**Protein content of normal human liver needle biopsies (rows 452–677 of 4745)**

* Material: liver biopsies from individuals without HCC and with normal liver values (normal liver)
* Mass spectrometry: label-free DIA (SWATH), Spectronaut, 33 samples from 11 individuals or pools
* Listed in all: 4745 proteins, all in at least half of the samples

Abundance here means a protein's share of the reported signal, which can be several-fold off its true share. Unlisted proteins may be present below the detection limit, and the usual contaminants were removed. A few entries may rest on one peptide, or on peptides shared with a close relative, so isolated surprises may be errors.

| Gene | Abundance (ppm) |
| --- | --- |
| RPLP2 | 300 |
| RPN2 | 300 |
| STOM | 300 |
| RAB1B | 300 |
| IGLC7 | 300 |
| PCYT2 | 300 |
| UGT2B10 | 300 |
| HMGN2 | 300 |
| NME2 | 300 |
| FGG | 300 |
| BPHL | 300 |
| UBA1 | 300 |
| ALDH3A2 | 290 |
| NAA35 | 290 |
| CYCS | 290 |
| NCL | 290 |
| HMCN2 | 290 |
| HNRNPA1 | 290 |
| SEC14L2 | 290 |
| RPL5 | 290 |
| FKBP2 | 290 |
| EEF1B2 | 290 |
| HINT1 | 290 |
| ACTN4 | 290 |
| HSD17B13 | 290 |
| RPL38 | 290 |
| ACO2 | 280 |
| AHNAK | 280 |
| KATNAL2 | 280 |
| GSTM1 | 280 |
| PSMA4 | 280 |
| NUCKS1 | 280 |
| HSD17B8 | 280 |
| PGRMC2 | 280 |
| AKR1B10 | 280 |
| ADH5 | 280 |
| PON1 | 280 |
| XAB2 | 280 |
| ACSM2A | 280 |
| PGK2 | 280 |
| ANP32A | 280 |
| CSTB | 270 |
| RAD23B | 270 |
| GLO1 | 270 |
| RPS3A | 270 |
| COX6C | 270 |
| SPTBN1 | 270 |
| CYP4F2 | 270 |
| BAZ2A | 270 |
| CD81 | 270 |
| RAB11B | 270 |
| NNT | 270 |
| RPL14 | 270 |
| GLDC | 270 |
| NNMT | 270 |
| LAMA3 | 270 |
| NAXE | 270 |
| VCP | 270 |
| MT-ATP8 | 270 |
| RPS23 | 270 |
| SLC25A1 | 270 |
| RPSA | 270 |
| ATP5PF | 260 |
| PTGES3 | 260 |
| PHYH | 260 |
| DLST | 260 |
| NDUFA4 | 260 |
| ALDH5A1 | 260 |
| ACSM1 | 260 |
| HPX | 260 |
| NAPRT | 260 |
| RPL10A | 260 |
| CRYL1 | 260 |
| MSN | 260 |
| RPL35A | 260 |
| PGAM1 | 260 |
| PSMB2 | 260 |
| RACK1 | 260 |
| ORM2 | 250 |
| HOGA1 | 250 |
| GSTK1 | 250 |
| LASP1 | 250 |
| RPS19 | 250 |
| CMPK1 | 250 |
| DHRS1 | 250 |
| IVD | 250 |
| REEP5 | 250 |
| PSMA6 | 250 |
| S100A10 | 250 |
| GLUL | 250 |
| ACTA2 | 250 |
| NHERF1 | 250 |
| GLOD4 | 240 |
| CLTC | 240 |
| FAHD2A | 240 |
| CCT3 | 240 |
| TFG | 240 |
| HNRNPM | 240 |
| STXBP5 | 240 |
| GBE1 | 240 |
| AUH | 240 |
| PSMA3 | 240 |
| RPL23 | 240 |
| HBZ | 240 |
| GLYAT | 240 |
| COL1A2 | 240 |
| RPS20 | 240 |
| PGD | 240 |
| ERP44 | 240 |
| PSMB6 | 240 |
| CANX | 240 |
| ARPC3 | 240 |
| RPL3 | 240 |
| FN1 | 230 |
| HERC1 | 230 |
| RPS11 | 230 |
| SEC61B | 230 |
| POR | 230 |
| NONO | 230 |
| UGT1A4 | 230 |
| TPP1 | 230 |
| GALM | 230 |
| COX7C | 230 |
| QPRT | 230 |
| RHOA | 230 |
| SLC2A2 | 230 |
| CYP2D6 | 230 |
| NDUFV2 | 230 |
| RPS15A | 230 |
| FAHD1 | 230 |
| APMAP | 230 |
| HNRNPC | 230 |
| CYP2C18 | 230 |
| MTCH2 | 230 |
| YWHAB | 230 |
| MBL2 | 220 |
| APOH | 220 |
| TPM4 | 220 |
| HSDL2 | 220 |
| DPYSL3 | 220 |
| WDR1 | 220 |
| UQCRH | 220 |
| FMO4 | 220 |
| RAD23A | 220 |
| DLD | 220 |
| HMGB1 | 220 |
| CCDC6 | 220 |
| CYP8B1 | 220 |
| QRSL1 | 220 |
| TUBA4A | 220 |
| FAU | 220 |
| APOD | 210 |
| VAPA | 210 |
| PGLS | 210 |
| SLC25A3 | 210 |
| ANXA2 | 210 |
| PCCB | 210 |
| ETHE1 | 210 |
| NRIP2 | 210 |
| ASPDH | 210 |
| RTN4 | 210 |
| FDPS | 210 |
| MT1F | 210 |
| P0DOX6 | 210 |
| DHCR7 | 210 |
| ADK | 210 |
| APOC2 | 210 |
| SERPINC1 | 210 |
| RPLP1 | 210 |
| RPS8 | 210 |
| AMDHD1 | 210 |
| ACOX1 | 200 |
| SUOX | 200 |
| SLC25A11 | 200 |
| CAP1 | 200 |
| TXNDC5 | 200 |
| ALDOA | 200 |
| GTF3C3 | 200 |
| NRM | 200 |
| RPS17 | 200 |
| COMT | 200 |
| RAC1 | 200 |
| MCMBP | 200 |
| TPM1 | 200 |
| PCBP1 | 200 |
| VPS33B | 200 |
| P0DOX2 | 200 |
| GALT | 200 |
| PABPC1 | 200 |
| RPS21 | 190 |
| SERPING1 | 190 |
| FIS1 | 190 |
| BCAP31 | 190 |
| HNRNPH1 | 190 |
| PON3 | 190 |
| C4B | 190 |
| SLC27A2 | 190 |
| PRXL2A | 190 |
| RPS27L | 190 |
| GYS2 | 190 |
| DHTKD1 | 190 |
| TRIM23 | 190 |
| APEH | 190 |
| H1-5 | 190 |
| TTC36 | 190 |
| TUBB2A | 190 |
| RPL10 | 190 |
| AKR1C2 | 190 |
| PDIA6 | 190 |
| RPL34 | 190 |
| LMAN1 | 190 |
| CGNL1 | 190 |
| HINT2 | 190 |
| MT2A | 190 |
| ISOC1 | 190 |
| HNRNPD | 190 |
| GNG12 | 190 |
| SRSF3 | 180 |
| CEPT1 | 180 |
| CAPZA1 | 180 |
| GC | 180 |
| KIF1A | 180 |
| TMED5 | 180 |
| FHAD1 | 180 |
| CDC42 | 180 |
| S100A6 | 180 |